# rplQ (Large ribosomal subunit protein bL17) in Flavobacterium johnsoniae [A5FN14]

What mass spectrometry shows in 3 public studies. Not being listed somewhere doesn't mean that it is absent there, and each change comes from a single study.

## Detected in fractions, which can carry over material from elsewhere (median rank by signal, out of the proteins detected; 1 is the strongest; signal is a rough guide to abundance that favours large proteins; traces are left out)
cultured cells, 70S ribosomes  #7 of 81 (1 study)
cultured cells, 50S ribosomal subunits  #8 of 80 (1 study)
cultured cells, soluble fraction  #230 of 2400 (1 study)
cultured cells, membranes  #210 of 1700 (2 studies, 19 to 410)